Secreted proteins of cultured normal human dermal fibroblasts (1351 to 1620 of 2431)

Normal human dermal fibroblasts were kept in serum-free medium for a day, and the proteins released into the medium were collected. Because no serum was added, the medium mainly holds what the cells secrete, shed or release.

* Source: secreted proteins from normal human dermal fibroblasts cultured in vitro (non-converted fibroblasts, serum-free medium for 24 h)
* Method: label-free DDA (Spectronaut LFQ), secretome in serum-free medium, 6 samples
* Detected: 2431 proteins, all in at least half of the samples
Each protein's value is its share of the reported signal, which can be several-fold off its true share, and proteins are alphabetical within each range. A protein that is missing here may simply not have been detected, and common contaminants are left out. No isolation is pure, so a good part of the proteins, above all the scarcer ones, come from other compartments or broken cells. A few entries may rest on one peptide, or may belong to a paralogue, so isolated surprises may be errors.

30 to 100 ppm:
* ACAA2 – 3-ketoacyl-CoA thiolase, mitochondrial [P42765]
* ACO1 – Cytoplasmic aconitate hydratase [P21399]
* ACO2 – Aconitate hydratase, mitochondrial [Q99798]
* ACYP2 – Acylphosphatase-2 [P14621]
* ADAM12 – Disintegrin and metalloproteinase domain-containing protein 12 [O43184]
* ADAMTS2 – A disintegrin and metalloproteinase with thrombospondin motifs 2 [O95450]
* AIP – AH receptor-interacting protein [O00170]
* AKR7A2 – Aflatoxin B1 aldehyde reductase member 2 [O43488]
* ALDH16A1 – Aldehyde dehydrogenase family 16 member A1 [Q8IZ83]
* APPL2 – DCC-interacting protein 13-beta [Q8NEU8]
* ARPC1B – Actin-related protein 2/3 complex subunit 1B [O15143]
* ATP5PF – ATP synthase peripheral stalk subunit F6, mitochondrial [P18859]
* ATP6V0D1 – V-type proton ATPase subunit d 1 [P61421]
* B4GALT4 – Beta-1,4-galactosyltransferase 4 [O60513]
* BCAP31 – B-cell receptor-associated protein 31 [P51572]
* BRK1 – Protein BRICK1 [Q8WUW1]
* BZW1 – eIF5-mimic protein 2 [Q7L1Q6]
* C11orf54 – Ester hydrolase C11orf54 [Q9H0W9]
* C11orf68 – UPF0696 protein C11orf68 [Q9H3H3]
* CACHD1 – VWFA and cache domain-containing protein 1 [Q5VU97]
* CASK – Peripheral plasma membrane protein CASK [O14936]
* CAT – Catalase [P04040]
* CBFB – Core-binding factor subunit beta [Q13951]
* CCDC124 – Coiled-coil domain-containing protein 124 [Q96CT7]
* CCDC6 – Coiled-coil domain-containing protein 6 [Q16204]
* CCDC9 – Coiled-coil domain-containing protein 9 [Q9Y3X0]
* CD276 – CD276 antigen [Q5ZPR3]
* CD99L2 – CD99 antigen-like protein 2 [Q8TCZ2]
* CEMIP2 – Cell surface hyaluronidase CEMIP2 [Q9UHN6]
* CEP170 – Centrosomal protein of 170 kDa [Q5SW79]
* CHMP1A – Charged multivesicular body protein 1a [Q9HD42]
* CHMP1B – Charged multivesicular body protein 1b [Q7LBR1]
* CHORDC1 – Cysteine and histidine-rich domain-containing protein 1 [Q9UHD1]
* CIAPIN1 – Anamorsin [Q6FI81]
* CLINT1 – Clathrin interactor 1 [Q14677]
* CLIP1 – CAP-Gly domain-containing linker protein 1 [P30622]
* COL14A1 – Collagen alpha-1(XIV) chain [Q05707]
* COL7A1 – Collagen alpha-1(VII) chain [Q02388]
* COLGALT1 – Procollagen galactosyltransferase 1 [Q8NBJ5]
* COMMD10 – COMM domain-containing protein 10 [Q9Y6G5]
* COMMD2 – COMM domain-containing protein 2 [Q86X83]
* COPS5 – COP9 signalosome complex subunit 5 [Q92905]
* COPS7A – COP9 signalosome complex subunit 7a [Q9UBW8]
* COPZ1 – Coatomer subunit zeta-1 [P61923]
* COPZ2 – Coatomer subunit zeta-2 [Q9P299]
* CPD – Carboxypeptidase D [O75976]
* CPNE3 – Copine-3 [O75131]
* CRISPLD2 – Cysteine-rich secretory protein LCCL domain-containing 2 [Q9H0B8]
* CSDE1 – Cold shock domain-containing protein E1 [O75534]
* CTNNB1 – Catenin beta-1 [P35222]
* CTNND1 – Catenin delta-1 [O60716]
* CTSO – Cathepsin O [P43234]
* CUL3 – Cullin-3 [Q13618]
* CYB5A – Cytochrome b5 [P00167]
* DCTD – Deoxycytidylate deaminase [P32321]
* DCUN1D1 – DCN1-like protein 1 [Q96GG9]
* DDX3X – RNA helicase [A0A0D9SF53]
* DDX42 – ATP-dependent RNA helicase DDX42 [Q86XP3]
* DDX6 – Probable ATP-dependent RNA helicase DDX6 [P26196]
* DENR – Density-regulated protein [O43583]
* DERA – Deoxyribose-phosphate aldolase [Q9Y315]
* DHX15 – ATP-dependent RNA helicase DHX15 [O43143]
* DHX9 – ATP-dependent RNA helicase A [Q08211]
* DIABLO – Diablo IAP-binding mitochondrial protein [Q9NR28]
* DKK1 – Dickkopf-related protein 1 [O94907]
* DLST – Dihydrolipoyllysine-residue succinyltransferase component of 2-oxoglutarate dehydrogenase complex, mitochondrial [P36957]
* DNAJB1 – DnaJ homolog subfamily B member 1 [P25685]
* DNM2 – Dynamin-2 [P50570]
* DPY30 – Protein dpy-30 homolog [Q9C005]
* DTYMK – Thymidylate kinase [P23919]
* ECHDC1 – Ethylmalonyl-CoA decarboxylase [Q9NTX5]
* ECM2 – Extracellular matrix protein 2 [O94769]
* EEF1E1 – Eukaryotic translation elongation factor 1 epsilon-1 [O43324]
* EIF2A – Eukaryotic translation initiation factor 2A [Q9BY44]
* EIF2S2 – Eukaryotic translation initiation factor 2 subunit 2 [P20042]
* EIF3D – Eukaryotic translation initiation factor 3 subunit D [O15371]
* EIF3E – Eukaryotic translation initiation factor 3 subunit E [P60228]
* EIF3L – Eukaryotic translation initiation factor 3 subunit L [Q9Y262]
* EIF4G2 – Eukaryotic translation initiation factor 4 gamma 2 [P78344]
* EIF6 – Eukaryotic translation initiation factor 6 [P56537]
* ENDOD1 – Endonuclease domain-containing 1 protein [O94919]
* ENOSF1 – Mitochondrial enolase superfamily member 1 [Q7L5Y1]
* EXTL2 – Exostosin-like 2 [Q9UBQ6]
* F10 – Coagulation factor X [P00742]
* F3 – Tissue factor [P13726]
* FAM50A – Protein FAM50A [Q14320]
* FAT1 – Protocadherin Fat 1 [Q14517]
* FAT4 – Protocadherin Fat 4 [Q6V0I7]
* FHL3 – Four and a half LIM domains protein 3 [Q13643]
* FKBP7 – Peptidyl-prolyl cis-trans isomerase FKBP7 [Q9Y680]
* FNTA – Protein farnesyltransferase/geranylgeranyltransferase type-1 subunit alpha [P49354]
* FUT11 – GDP-fucose protein O-fucosyltransferase 4 [Q495W5]
* FXR1 – RNA-binding protein FXR1 [P51114]
* GABARAPL2 – Gamma-aminobutyric acid receptor-associated protein-like 2 [P60520]
* GET3 – ATPase GET3 [O43681]
* GFUS – GDP-L-fucose synthase [Q13630]
* GLIPR2 – Golgi-associated plant pathogenesis-related protein 1 [Q9H4G4]
* GLTP – Glycolipid transfer protein [Q9NZD2]
* GMPPB – Mannose-1-phosphate guanylyltransferase catalytic subunit beta [Q9Y5P6]
* GMPR2 – GMP reductase 2 [Q9P2T1]
* GNA11 – Guanine nucleotide-binding protein subunit alpha-11 [P29992]
* GOLGA3 – Golgin subfamily A member 3 [Q08378]
* GOPC – Golgi-associated PDZ and coiled-coil motif-containing protein [Q9HD26]
* GSTM3 – Glutathione S-transferase Mu 3 [P21266]
* H1-5 – Histone H1.5 [P16401]
* H6PD – GDH/6PGL endoplasmic bifunctional protein [O95479]
* HDHD2 – Haloacid dehalogenase-like hydrolase domain-containing protein 2 [Q9H0R4]
* HDLBP – Vigilin [Q00341]
* HGFAC – Hepatocyte growth factor activator serine protease [Q04756]
* HIKESHI – Protein Hikeshi [Q53FT3]
* HLA-B – HLA class I histocompatibility antigen, B alpha chain [P01889]
* HMGB2 – High mobility group protein B2 [P26583]
* HNRNPDL – Heterogeneous nuclear ribonucleoprotein D-like [O14979]
* HNRNPM – Heterogeneous nuclear ribonucleoprotein M [P52272]
* HPCAL1 – Hippocalcin-like protein 1 [P37235]
* HS1BP3 – HCLS1-binding protein 3 [Q53T59]
* HSD17B4 – Peroxisomal multifunctional enzyme type 2 [P51659]
* IDE – Insulin-degrading enzyme [P14735]
* IFITM3 – Interferon-induced transmembrane protein 3 [Q01628]
* IGFBP2 – Insulin-like growth factor-binding protein 2 [P18065]
* INF2 – Inverted formin-2 [Q27J81]
* IST1 – IST1 homolog [P53990]
* ITGB3 – Integrin beta-3 [P05106]
* JAM3 – Junctional adhesion molecule C [Q9BX67]
* JMJD8 – JmjC domain-containing protein 8 [Q96S16]
* KCTD5 – BTB/POZ domain-containing protein KCTD5 [Q9NXV2]
* KLC1 – Kinesin light chain 1 [Q07866]
* LEP – Leptin [P41159]
* LNPEP – Leucyl-cystinyl aminopeptidase [Q9UIQ6]
* LPXN – Leupaxin [O60711]
* LYPLA2 – Acyl-protein thioesterase 2 [O95372]
* MAN1B1 – Endoplasmic reticulum mannosyl-oligosaccharide 1,2-alpha-mannosidase [Q9UKM7]
* MAP7D1 – MAP7 domain-containing protein 1 [Q3KQU3]
* MAPK3 – Mitogen-activated protein kinase 3 [P27361]
* MARS1 – Methionine--tRNA ligase, cytoplasmic [P56192]
* MCM6 – DNA replication licensing factor MCM6 [Q14566]
* MCRIP1 – Mapk-regulated corepressor-interacting protein 1 [C9JLW8]
* MICAL1 – [F-actin]-monooxygenase MICAL1 [Q8TDZ2]
* MOB1B/MOB1A – MOB kinase activator 1B [Q7L9L4]
* MOCS2 – Molybdopterin synthase sulfur carrier subunit [O96033]
* MPZL1 – Myelin protein zero-like protein 1 [O95297]
* MSRA – Mitochondrial peptide methionine sulfoxide reductase [Q9UJ68]
* MXRA7 – Matrix-remodeling-associated protein 7 [P84157]
* MYG1 – MYG1 exonuclease [Q9HB07]
* MYO1B – Unconventional myosin-Ib [O43795]
* NAE1 – NEDD8-activating enzyme E1 regulatory subunit [Q13564]
* NCKAP1 – Nck-associated protein 1 [Q9Y2A7]
* NCSTN – Nicastrin [Q92542]
* NDST1 – Bifunctional heparan sulfate N-deacetylase/N-sulfotransferase 1 [P52848]
* NEFM – Neurofilament medium polypeptide [P07197]
* NIT2 – Omega-amidase NIT2 [Q9NQR4]
* NLN – Neurolysin, mitochondrial [Q9BYT8]
* NRP2 – Neuropilin-2 [O60462]
* NSF – Vesicle-fusing ATPase [P46459]
* NT5DC1 – 5'-nucleotidase domain-containing protein 1 [Q5TFE4]
* NTAN1 – Protein N-terminal asparagine amidohydrolase [Q96AB6]
* NUDT21 – Cleavage and polyadenylation specificity factor subunit 5 [O43809]
* NXN – Nucleoredoxin [Q6DKJ4]
* OSBP – Oxysterol-binding protein 1 [P22059]
* OSTF1 – Osteoclast-stimulating factor 1 [Q92882]
* OXSR1 – Serine/threonine-protein kinase OSR1 [O95747]
* P3H3 – Prolyl 3-hydroxylase 3 [Q8IVL6]
* PBDC1 – Protein PBDC1 [Q9BVG4]
* PCBD1 – Pterin-4-alpha-carbinolamine dehydratase [P61457]
* PCDHGC3 – Protocadherin gamma-C3 [Q9UN70]
* PCNP – PEST proteolytic signal-containing nuclear protein [Q8WW12]
* PCYOX1 – Prenylcysteine oxidase 1 [Q9UHG3]
* PDIA5 – Protein disulfide-isomerase A5 [Q14554]
* PFKL – ATP-dependent 6-phosphofructokinase, liver type [P17858]
* PFKP – ATP-dependent 6-phosphofructokinase, platelet type [Q01813]
* PGM1 – Phosphoglucomutase-1 [P36871]
* PGM2 – Phosphopentomutase [Q96G03]
* PGRMC2 – Membrane-associated progesterone receptor component 2 [O15173]
* PHB1 – Prohibitin 1 [P35232]
* PI4K2A – Phosphatidylinositol 4-kinase type 2-alpha [Q9BTU6]
* PLCB3 – 1-phosphatidylinositol 4,5-bisphosphate phosphodiesterase beta-3 [Q01970]
* PLD3 – 5'-3' exonuclease PLD3 [Q8IV08]
* PNPO – Pyridoxine-5'-phosphate oxidase [Q9NVS9]
* PODXL – Podocalyxin [O00592]
* POGLUT2 – Protein O-glucosyltransferase 2 [Q6UW63]
* PPCS – Phosphopantothenate--cysteine ligase [Q9HAB8]
* PPFIA1 – Liprin-alpha-1 [Q13136]
* PPIE – Peptidyl-prolyl cis-trans isomerase E [Q9UNP9]
* PPIF – Peptidyl-prolyl cis-trans isomerase F, mitochondrial [P30405]
* PPIL1 – Peptidyl-prolyl cis-trans isomerase-like 1 [Q9Y3C6]
* PPP3R1 – Calcineurin subunit B type 1 [P63098]
* PROCR – Endothelial protein C receptor [Q9UNN8]
* PRUNE2 – Protein prune homolog 2 [Q8WUY3]
* PSG4 – Pregnancy-specific beta-1-glycoprotein 4 [Q00888]
* PSMD10 – 26S proteasome non-ATPase regulatory subunit 10 [O75832]
* PSMD3 – 26S proteasome non-ATPase regulatory subunit 3 [O43242]
* PSMD4 – 26S proteasome non-ATPase regulatory subunit 4 [P55036]
* PSPH – Phosphoserine phosphatase [P78330]
* PTPN23 – Tyrosine-protein phosphatase non-receptor type 23 [Q9H3S7]
* PXN – Paxillin [P49023]
* QARS1 – Glutamine--tRNA ligase [P47897]
* QNG1 – Queuosine 5'-phosphate N-glycosylase/hydrolase [Q5T6V5]
* RAB13 – Ras-related protein Rab-13 [P51153]
* RAI14 – Ankycorbin [Q9P0K7]
* RALB – Ras-related protein Ral-B [P11234]
* RCC2 – Protein RCC2 [Q9P258]
* REEP5 – Receptor expression-enhancing protein 5 [Q00765]
* RFTN1 – Raftlin [Q14699]
* RHOA – Transforming protein RhoA [P61586]
* RND3 – Rho-related GTP-binding protein RhoE [P61587]
* ROBO1 – Roundabout homolog 1 [Q9Y6N7]
* ROCK2 – Rho-associated protein kinase 2 [O75116]
* RP2 – Protein XRP2 [O75695]
* RPL28 – Large ribosomal subunit protein eL28 [P46779]
* RPL31 – Large ribosomal subunit protein eL31 [P62899]
* RPL35 – Large ribosomal subunit protein uL29 [P42766]
* RPL8 – Large ribosomal subunit protein uL2 [P62917]
* RPN1 – Dolichyl-diphosphooligosaccharide--protein glycosyltransferase subunit 1 [P04843]
* RPS10 – Small ribosomal subunit protein eS10 [P46783]
* RPS17 – Small ribosomal subunit protein eS17 [P08708]
* RPS27L – Ribosomal protein eS27-like [Q71UM5]
* RUVBL2 – RuvB-like 2 [Q9Y230]
* S100A9 – Protein S100-A9 [P06702]
* SAE1 – SUMO-activating enzyme subunit 1 [Q9UBE0]
* SAR1A – Small COPII coat GTPase SAR1A [Q9NR31]
* SDC4 – Syndecan-4 [P31431]
* SEC24D – Protein transport protein Sec24D [O94855]
* SEMA5A – Semaphorin-5A [Q13591]
* SEPTIN8 – Septin-8 [Q92599]
* SERPINB7 – Serpin B7 [O75635]
* SF3B2 – Splicing factor 3B subunit 2 [Q13435]
* SF3B3 – Splicing factor 3B subunit 3 [Q15393]
* SH3GL1 – Endophilin-A2 [Q99961]
* SLC1A5 – Neutral amino acid transporter B(0) [Q15758]
* SMTN – Smoothelin [P53814]
* SNRNP70 – U1 small nuclear ribonucleoprotein 70 kDa [P08621]
* SNRPD1 – Small nuclear ribonucleoprotein Sm D1 [P62314]
* SNX5 – Sorting nexin-5 [Q9Y5X3]
* SPON1 – Spondin-1 [Q9HCB6]
* SQSTM1 – Sequestosome-1 [Q13501]
* SRC – Proto-oncogene tyrosine-protein kinase Src [P12931]
* SRM – Spermidine synthase [P19623]
* SRP14 – Signal recognition particle 14 kDa protein [P37108]
* SRSF2 – Serine/arginine-rich splicing factor 2 [Q01130]
* SSB – Lupus La protein [P05455]
* STAM2 – Signal transducing adapter molecule 2 [O75886]
* STX4 – Syntaxin-4 [Q12846]
* STX7 – Syntaxin-7 [O15400]
* SYNPO2 – Synaptopodin-2 [Q9UMS6]
* SYPL1 – Synaptophysin-like protein 1 [Q16563]
* TAX1BP3 – Tax1-binding protein 3 [O14907]
* TCN2 – Transcobalamin-2 [P20062]
* TENM2 – Teneurin-2 [Q9NT68]
* TIMP3 – Metalloproteinase inhibitor 3 [P35625]
* TMBIM1 – Protein lifeguard 3 [Q969X1]
* TMED4 – Transmembrane emp24 domain-containing protein 4 [Q7Z7H5]
* TMOD2 – Tropomodulin-2 [Q9NZR1]
* TMX3 – Protein disulfide-isomerase TMX3 [Q96JJ7]
* TNS1 – Tensin-1 [Q9HBL0]
* TPR – Nucleoprotein TPR [P12270]
* TPST1 – Protein-tyrosine sulfotransferase 1 [O60507]
* TRIM25 – E3 ubiquitin/ISG15 ligase TRIM25 [Q14258]
* UBA6 – Ubiquitin-like modifier-activating enzyme 6 [A0AVT1]
* UBE2M – NEDD8-conjugating enzyme Ubc12 [P61081]
* UBE2R2 – Ubiquitin-conjugating enzyme E2 R2 [Q712K3]
* UBE2S – Ubiquitin-conjugating enzyme E2 S [Q16763]
* UBL4A – Ubiquitin-like protein 4A [P11441]
* ULBP2 – UL16-binding protein 2 [Q9BZM5]
* VAMP3 – Vesicle-associated membrane protein 3 [Q15836]
* VAPB – Vesicle-associated membrane protein-associated protein B/C [O95292]
* VPS28 – Vacuolar protein sorting-associated protein 28 homolog [Q9UK41]
* WDR44 – WD repeat-containing protein 44 [Q5JSH3]
* WDR77 – Methylosome protein WDR77 [Q9BQA1]
* YKT6 – Synaptobrevin homolog YKT6 [O15498]
* YTHDF3 – YTH domain-containing family protein 3 [Q7Z739]